Metabolites identified in serum from diabetic and healthy pet dogs

Serum was collected by venipuncture from pet dogs with naturally occurring diabetes and from healthy control dogs, breed-matched where possible. The samples were profiled by untargeted liquid chromatography–mass spectrometry. The study asks whether canine diabetes resembles human type 1 diabetes and looks for candidate blood markers of a pre-diabetic state. Blood was allowed to clot before the serum was separated.

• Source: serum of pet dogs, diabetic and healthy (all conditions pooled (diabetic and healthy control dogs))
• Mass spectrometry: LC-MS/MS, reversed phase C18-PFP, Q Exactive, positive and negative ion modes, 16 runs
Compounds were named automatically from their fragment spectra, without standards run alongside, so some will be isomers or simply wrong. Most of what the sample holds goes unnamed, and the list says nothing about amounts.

molecule	runs seen in
Tryptophan	16/16
Uric acid	16/16
Glutamine	10/16
Kynurenine	10/16
N-Acetylhistidine	9/16
3-Phenyllactic acid	8/16
CAR 2:0	8/16
Citric acid	8/16
Histidine	8/16
Methionine	8/16
Phenyl sulfate	8/16
Phenylalanine	8/16
Suberic acid	8/16
TXB2	8/16
4-Guanidinobutanoic acid	7/16
N-Acetylphenylalanine	7/16
Pseudouridine	7/16
Taurine	7/16
Tyrosine	7/16
Azelaic acid	5/16
Spermine	5/16
Choline	4/16
Spermidine	3/16
Aspartic acid	2/16
Indoxyl sulfate	2/16
N-Acetylcarnosine	2/16
N-Acetyltryptophan	2/16
Proline	2/16

Amino acids and their derivatives dominate the list, with tryptophan and its breakdown product kynurenine among the most often identified. Several compounds, including phenyl sulfate, indoxyl sulfate and 3-phenyllactic acid, are largely produced by gut bacteria from dietary aromatic amino acids, and the two sulfates are then formed by the host. Thromboxane B2 is released by platelets as blood clots, so its level in serum mainly reflects clotting in the tube rather than circulating levels. The 16 runs are repeated measurements of a single serum pool from 8 dogs, diabetic and healthy combined, not 16 separate animals.